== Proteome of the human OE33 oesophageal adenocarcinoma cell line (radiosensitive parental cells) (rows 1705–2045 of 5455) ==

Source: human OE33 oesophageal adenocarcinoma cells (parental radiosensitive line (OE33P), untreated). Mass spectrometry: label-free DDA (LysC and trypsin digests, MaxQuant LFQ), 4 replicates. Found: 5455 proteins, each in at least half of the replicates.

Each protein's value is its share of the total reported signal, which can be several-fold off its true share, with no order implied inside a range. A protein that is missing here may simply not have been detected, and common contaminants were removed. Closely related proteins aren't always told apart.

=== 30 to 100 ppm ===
- ABHD12, Lysophosphatidylserine lipase ABHD12
- ABI1, Abl interactor 1
- ACP1, Low molecular weight phosphotyrosine protein phosphatase
- ADNP, Activity-dependent neuroprotector homeobox protein
- AFG3L2, Mitochondrial inner membrane m-AAA protease component AFG3L2
- AGL, Glycogen debranching enzyme
- AGO2, Protein argonaute-2
- AK6, Adenylate kinase isoenzyme 6
- ALCAM, CD166 antigen
- ALG1, Chitobiosyldiphosphodolichol beta-mannosyltransferase
- ANAPC7, Anaphase-promoting complex subunit 7
- ANKRD22, Ankyrin repeat domain-containing protein 22
- ANXA10, Annexin A10
- ARF6, ADP-ribosylation factor 6
- ARL1, ADP-ribosylation factor-like protein 1
- ARPC1B, Actin-related protein 2/3 complex subunit 1B
- ASCC3, Activating signal cointegrator 1 complex subunit 3
- ATAD1, Outer mitochondrial transmembrane helix translocase
- ATP13A1, Endoplasmic reticulum transmembrane helix translocase
- ATP5PD, ATP synthase peripheral stalk subunit d, mitochondrial
- ATP6AP1, V-type proton ATPase subunit S1
- ATP6V1B2, V-type proton ATPase subunit B, brain isoform
- ATXN2, Ataxin-2
- AUP1, Lipid droplet-regulating VLDL assembly factor AUP1
- BAIAP2, BAR/IMD domain-containing adapter protein 2
- BAX, Apoptosis regulator BAX
- BCCIP, BRCA2 and CDKN1A-interacting protein
- BTF3L4, Transcription factor BTF3 homolog 4
- BYSL, Bystin
- CAPZA1, F-actin-capping protein subunit alpha-1
- CAVIN1, Caveolae-associated protein 1
- CCDC124, Coiled-coil domain-containing protein 124
- CCDC71L, Coiled-coil domain-containing protein 71L
- CD63, CD63 antigen
- CDCP1, CUB domain-containing protein 1
- CDH3, Cadherin-3
- CDIPT, CDP-diacylglycerol--inositol 3-phosphatidyltransferase
- CDK2, Cyclin-dependent kinase 2
- CDK5RAP3, CDK5 regulatory subunit-associated protein 3
- CDK7, Cyclin-dependent kinase 7
- CDV3, Protein CDV3 homolog
- CEMIP2, Cell surface hyaluronidase CEMIP2
- CHCHD3, MICOS complex subunit MIC19
- CHLSN, Protein cholesin
- CHP1, Calcineurin B homologous protein 1
- CHTOP, Chromatin target of PRMT1 protein
- CIAO1, Probable cytosolic iron-sulfur protein assembly protein CIAO1
- CIAO2B, Cytosolic iron-sulfur assembly component 2B
- CIAPIN1, Anamorsin
- CISD1, CDGSH iron-sulfur domain-containing protein 1
- CNDP2, Cytosolic non-specific dipeptidase
- CNN3, Calponin-3
- COG5, Conserved oligomeric Golgi complex subunit 5
- COG7, Conserved oligomeric Golgi complex subunit 7
- COPS3, COP9 signalosome complex subunit 3
- COPZ1, Coatomer subunit zeta-1
- CPNE1, Copine-1
- CPSF2, Cleavage and polyadenylation specificity factor subunit 2
- CRIP1, Cysteine-rich protein 1
- CRK, Adapter molecule crk
- CSNK1D, Casein kinase I isoform delta
- CTBP1, C-terminal-binding protein 1
- CTNNB1, Catenin beta-1
- CTR9, RNA polymerase-associated protein CTR9 homolog
- CUL2, Cullin-2
- DAP3, Small ribosomal subunit protein mS29
- DBR1, Lariat debranching enzyme
- DDR1, Epithelial discoidin domain-containing receptor 1
- DERPC, Decreased expression in renal and prostate cancer protein
- DFFA, DNA fragmentation factor subunit alpha
- DGAT1, Diacylglycerol O-acyltransferase 1
- DHX38, Pre-mRNA-splicing factor ATP-dependent RNA helicase PRP16
- DIABLO, Diablo IAP-binding mitochondrial protein
- DIDO1, Death-inducer obliterator 1
- DLAT, Dihydrolipoyllysine-residue acetyltransferase component of pyruvate dehydrogenase complex, mitochondrial
- DNAJC7, DnaJ homolog subfamily C member 7
- DNAJC8, DnaJ homolog subfamily C member 8
- DPM3, Dolichol-phosphate mannosyltransferase subunit 3
- DPYSL2, Dihydropyrimidinase-related protein 2
- DYNC1LI1, Cytoplasmic dynein 1 light intermediate chain 1
- EARS2, Nondiscriminating glutamyl-tRNA synthetase EARS2, mitochondrial
- EDF1, Endothelial differentiation-related factor 1
- EIF4A2, Eukaryotic initiation factor 4A-II
- ELAC2, Zinc phosphodiesterase ELAC protein 2
- ELOVL1, Very long chain fatty acid elongase 1
- ENAH, Protein enabled homolog
- EPHB4, Ephrin type-B receptor 4
- ERAP1, Endoplasmic reticulum aminopeptidase 1
- EXOSC2, Exosome complex component RRP4
- FAM111B, Serine protease FAM111B
- FASTKD2, FAST kinase domain-containing protein 2, mitochondrial
- FAT1, Protocadherin Fat 1
- FBLL1, RNA 2'-O-methyltransferase FBLL1
- FBXL18, F-box/LRR-repeat protein 18
- FDFT1, Squalene synthase
- FDXR, NADPH:adrenodoxin oxidoreductase, mitochondrial
- FHL2, Four and a half LIM domains protein 2
- FKBP2, Peptidyl-prolyl cis-trans isomerase FKBP2
- GALK1, Galactokinase
- GATAD2A, Transcriptional repressor p66-alpha
- GBA1, Lysosomal acid glucosylceramidase
- GET4, Golgi to ER traffic protein 4 homolog
- GGA1, ADP-ribosylation factor-binding protein GGA1
- GIGYF2, GRB10-interacting GYF protein 2
- GINS4, DNA replication complex GINS protein SLD5
- GLOD4, Glyoxalase domain-containing protein 4
- GMPPB, Mannose-1-phosphate guanylyltransferase catalytic subunit beta
- GNAS, Guanine nucleotide-binding protein G(s) subunit alpha isoforms short
- GNL3, Guanine nucleotide-binding protein-like 3
- GRB2, Growth factor receptor-bound protein 2
- GRN, Progranulin
- GRSF1, G-rich sequence factor 1
- GYG1, Glycogenin-1
- H1-2, Histone H1.2
- HACD2, Very-long-chain (3R)-3-hydroxyacyl-CoA dehydratase 2
- HCCS, Holocytochrome c-type synthase
- HEATR3, HEAT repeat-containing protein 3
- HIP1, Huntingtin-interacting protein 1
- HNRNPLL, Heterogeneous nuclear ribonucleoprotein L-like
- HOOK1, Protein Hook homolog 1
- HP1BP3, Heterochromatin protein 1-binding protein 3
- HS2ST1, Heparan sulfate 2-O-sulfotransferase 1
- IDH3G, Isocitrate dehydrogenase [NAD] subunit gamma, mitochondrial
- INTS1, Integrator complex subunit 1
- INTS3, Integrator complex subunit 3
- IPO11, Importin-11
- ISOC1, Isochorismatase domain-containing protein 1
- ITGAV, Integrin alpha-V
- KIF2A, Kinesin-like protein KIF2A
- KLC2, Kinesin light chain 2
- KPNA3, Importin subunit alpha-4
- KYAT3, Kynurenine--oxoglutarate transaminase 3
- LACTB2, Endoribonuclease LACTB2
- LARP4B, La-related protein 4B
- LAS1L, Ribosomal biogenesis protein LAS1L
- LCLAT1, Lysocardiolipin acyltransferase 1
- LGMN, Legumain
- LIG1, DNA ligase 1
- LNPK, Endoplasmic reticulum junction formation protein lunapark
- LRWD1, Leucine-rich repeat and WD repeat-containing protein 1
- LSM2, U6 snRNA-associated Sm-like protein LSm2
- LSS, Lanosterol synthase
- LUC7L2, Luc7-like protein
- LYAR, Cell growth-regulating nucleolar protein
- LYPLA1, Acyl-protein thioesterase 1
- MAD2L1, Mitotic spindle assembly checkpoint protein MAD2A
- MAN2B1, Lysosomal alpha-mannosidase
- MAP2K2, Dual specificity mitogen-activated protein kinase kinase 2
- MARCHF5, E3 ubiquitin-protein ligase MARCHF5
- MARS2, Methionine--tRNA ligase, mitochondrial
- MAT2B, Methionine adenosyltransferase 2 subunit beta
- MAVS, Mitochondrial antiviral-signaling protein
- MEAK7, MTOR-associated protein MEAK7
- MESD, LRP chaperone MESD
- METAP1, Methionine aminopeptidase 1
- MLKL, Mixed lineage kinase domain-like protein
- MMGT1, ER membrane protein complex subunit 5
- MPG, DNA-3-methyladenine glycosylase
- MRM1, rRNA methyltransferase 1, mitochondrial
- MRPL1, Large ribosomal subunit protein uL1m
- MRPL13, Large ribosomal subunit protein uL13m
- MRPL17, Large ribosomal subunit protein bL17m
- MRPL37, Large ribosomal subunit protein mL37
- MRPL39, Large ribosomal subunit protein mL39
- MRPL4, Large ribosomal subunit protein uL4m
- MRPS14, Small ribosomal subunit protein uS14m
- MRPS22, Small ribosomal subunit protein mS22
- MRPS23, Small ribosomal subunit protein mS23
- MRPS5, Small ribosomal subunit protein uS5m
- MTCH1, Mitochondrial carrier homolog 1
- MYG1, MYG1 exonuclease
- NAA25, N-alpha-acetyltransferase 25, NatB auxiliary subunit
- NADSYN1, Glutamine-dependent NAD(+) synthetase
- NAE1, NEDD8-activating enzyme E1 regulatory subunit
- NCAPD3, Condensin-2 complex subunit D3
- NCAPH, Condensin complex subunit 2
- NCSTN, Nicastrin
- NDUFA8, NADH dehydrogenase [ubiquinone] 1 alpha subcomplex subunit 8
- NDUFS8, NADH dehydrogenase [ubiquinone] iron-sulfur protein 8, mitochondrial
- NECTIN4, Nectin-4
- NIP7, 60S ribosome subunit biogenesis protein NIP7 homolog
- NIT2, Omega-amidase NIT2
- NLE1, Notchless protein homolog 1
- NLN, Neurolysin, mitochondrial
- NOB1, RNA-binding protein NOB1
- NOL11, Nucleolar protein 11
- NOL3, Nucleolar protein 3
- NOP14, Nucleolar protein 14
- NPC2, NPC intracellular cholesterol transporter 2
- NT5DC3, 5'-nucleotidase domain-containing protein 3
- NUDT16L1, Tudor-interacting repair regulator protein
- NUP153, Nuclear pore complex protein Nup153
- NUP214, Nuclear pore complex protein Nup214
- NUP88, Nuclear pore complex protein Nup88
- OGFOD1, Prolyl 3-hydroxylase OGFOD1
- OGT, UDP-N-acetylglucosamine--peptide N-acetylglucosaminyltransferase 110 kDa subunit
- OSBPL3, Oxysterol-binding protein-related protein 3
- P4HA1, Prolyl 4-hydroxylase subunit alpha-1
- PAFAH1B2, Platelet-activating factor acetylhydrolase IB subunit alpha2
- PCMT1, Protein-L-isoaspartate(D-aspartate) O-methyltransferase
- PDCD10, Programmed cell death protein 10
- PDF, Peptide deformylase, mitochondrial
- PDHB, Pyruvate dehydrogenase E1 component subunit beta, mitochondrial
- PDP1, [Pyruvate dehydrogenase [acetyl-transferring]]-phosphatase 1, mitochondrial
- PFDN5, Prefoldin subunit 5
- PFDN6, Prefoldin subunit 6
- PGRMC1, Membrane-associated progesterone receptor component 1
- PGRMC2, Membrane-associated progesterone receptor component 2
- PHGDH, D-3-phosphoglycerate dehydrogenase
- PI4K2A, Phosphatidylinositol 4-kinase type 2-alpha
- PIK3C2A, Phosphatidylinositol 4-phosphate 3-kinase C2 domain-containing subunit alpha
- PITPNB, Phosphatidylinositol transfer protein beta isoform
- PLAUR, Urokinase plasminogen activator surface receptor
- PLBD2, Putative phospholipase B-like 2
- PM20D2, Xaa-Arg dipeptidase
- PMVK, Phosphomevalonate kinase
- PNO1, RNA-binding protein PNO1
- POLR1G, DNA-directed RNA polymerase I subunit RPA34
- POLRMT, DNA-directed RNA polymerase, mitochondrial
- PPAN, Suppressor of SWI4 1 homolog
- PPFIA1, Liprin-alpha-1
- PPIF, Peptidyl-prolyl cis-trans isomerase F, mitochondrial
- PPP6C, Serine/threonine-protein phosphatase 6 catalytic subunit
- PRIM1, DNA primase small subunit
- PRKAR1A, cAMP-dependent protein kinase type I-alpha regulatory subunit
- PRPF31, U4/U6 small nuclear ribonucleoprotein Prp31
- PRPF38A, Pre-mRNA-splicing factor 38A
- PRRC1, Protein PRRC1
- PSIP1, PC4 and SFRS1-interacting protein
- PSME4, Proteasome activator complex subunit 4
- PSMG2, Proteasome assembly chaperone 2
- PSPH, Phosphoserine phosphatase
- PTCD3, Small ribosomal subunit protein mS39
- PTGES2, Prostaglandin E synthase 2
- PTK2, Focal adhesion kinase 1
- PTPN11, Tyrosine-protein phosphatase non-receptor type 11
- PTRH2, Peptidyl-tRNA hydrolase 2, mitochondrial
- QKI, KH domain-containing RNA-binding protein QKI
- QRICH1, Transcriptional regulator QRICH1
- RAB21, Ras-related protein Rab-21
- RAB25, Ras-related protein Rab-25
- RAB3GAP2, Rab3 GTPase-activating protein non-catalytic subunit
- RAE1, mRNA export factor RAE1
- RAP2B, Ras-related protein Rap-2b
- RBM10, RNA-binding protein 10
- RBM12B, RNA-binding protein 12B
- RBM47, RNA-binding protein 47
- RBP1, Retinol binding protein 1
- RDH11, Retinol dehydrogenase 11
- RFC1, Replication factor C subunit 1
- RFC3, Replication factor C subunit 3
- RLIG1, RNA ligase 1
- RNF20, E3 ubiquitin-protein ligase BRE1A
- ROMO1, Reactive oxygen species modulator 1
- RPL3L, Ribosomal protein uL3-like
- RPRD1B, Regulation of nuclear pre-mRNA domain-containing protein 1B
- RRP1B, Ribosomal RNA processing protein 1 homolog B
- RTN1, Reticulon-1
- S100A14, Protein S100-A14
- SAMHD1, Deoxynucleoside triphosphate triphosphohydrolase SAMHD1
- SARG, Specifically androgen-regulated gene protein
- SBNO1, Protein strawberry notch homolog 1
- SCAMP2, Secretory carrier-associated membrane protein 2
- SCARB2, Lysosome membrane protein 2
- SCP2, Sterol carrier protein 2
- SDCBP, Syntenin-1
- SDF2L1, Stromal cell-derived factor 2-like protein 1
- SEC11A, Signal peptidase complex catalytic subunit SEC11A
- SEC13, Protein SEC13 homolog
- SEH1L, Nucleoporin SEH1
- SETD3, Actin-histidine N-methyltransferase
- SH3GLB1, Endophilin-B1
- SHMT1, Serine hydroxymethyltransferase, cytosolic
- SIGMAR1, Sigma non-opioid intracellular receptor 1
- SLC27A2, Long-chain fatty acid transport protein 2
- SLC29A1, Equilibrative nucleoside transporter 1
- SLC38A1, Sodium-coupled neutral amino acid symporter 1
- SMAD3, Mothers against decapentaplegic homolog 3
- SMARCC2, SWI/SNF complex subunit SMARCC2
- SNRPB2, U2 small nuclear ribonucleoprotein B''
- SNW1, SNW domain-containing protein 1
- SNX1, Sorting nexin-1
- SOD2, Superoxide dismutase [Mn], mitochondrial
- SPCS3, Signal peptidase complex subunit 3
- SRM, Spermidine synthase
- SSH3, Protein phosphatase Slingshot homolog 3
- SSR1, Translocon-associated protein subunit alpha
- STARD3, StAR-related lipid transfer protein 3
- STIM1, Stromal interaction molecule 1
- STMN1, Stathmin
- STXBP2, Syntaxin-binding protein 2
- SUCLA2, Succinate--CoA ligase [ADP-forming] subunit beta, mitochondrial
- SUPV3L1, ATP-dependent RNA helicase SUPV3L1, mitochondrial
- TCEA1, Transcription elongation factor A protein 1
- TFAM, Transcription factor A, mitochondrial
- TFIP11, Tuftelin-interacting protein 11
- THOC6, THO complex subunit 6
- THUMPD1, THUMP domain-containing protein 1
- TIMM13, Mitochondrial import inner membrane translocase subunit Tim13
- TMCO1, Calcium load-activated calcium channel
- TMEM126A, Transmembrane protein 126A
- TMEM43, Transmembrane protein 43
- TMSB10, Thymosin beta-10
- TNPO3, Transportin-3
- TOMM34, Mitochondrial import receptor subunit TOM34
- TOMM5, Mitochondrial import receptor subunit TOM5 homolog
- TOMM6, Mitochondrial import receptor subunit TOM6 homolog
- TOMM70, Mitochondrial import receptor subunit TOM70
- TRAM1, Translocating chain-associated membrane protein 1
- TRIP12, E3 ubiquitin-protein ligase TRIP12
- TSNAX, Translin-associated protein X
- TSPO, Translocator protein
- TUBGCP2, Gamma-tubulin complex component 2
- TUBGCP3, Gamma-tubulin complex component 3
- TXLNA, Alpha-taxilin
- TXNDC12, Thioredoxin domain-containing protein 12
- TXNL1, Thioredoxin-like protein 1
- UBE2M, NEDD8-conjugating enzyme Ubc12
- UBE2O, (E3-independent) E2 ubiquitin-conjugating enzyme
- UBQLN4, Ubiquilin-4
- UBTF, Nucleolar transcription factor 1
- UFM1, Ubiquitin-fold modifier 1
- UQCRFS1/UQCRFS1P1, Cytochrome b-c1 complex subunit Rieske, mitochondrial
- UQCRH/UQCRHL, Cytochrome b-c1 complex subunit 6, mitochondrial
- URB2, Unhealthy ribosome biogenesis protein 2 homolog
- UTP15, U3 small nucleolar RNA-associated protein 15 homolog
- VGLL1, Transcription cofactor vestigial-like protein 1
- VKORC1, Vitamin K epoxide reductase complex subunit 1
- VPS28, Vacuolar protein sorting-associated protein 28 homolog
- VPS51, Vacuolar protein sorting-associated protein 51 homolog
- VTA1, Vacuolar protein sorting-associated protein VTA1 homolog
- WDR18, WD repeat-containing protein 18
- WDR46, WD repeat-containing protein 46
- WDR74, WD repeat-containing protein 74
- XPO6, Exportin-6
- YLPM1, YLP motif-containing protein 1
- YME1L1, ATP-dependent zinc metalloprotease YME1L1
- ZC3H14, Zinc finger CCCH domain-containing protein 14
- ZMPSTE24, CAAX prenyl protease 1 homolog
- ZNRD2, Protein ZNRD2
- ZRANB2, Zinc finger Ran-binding domain-containing protein 2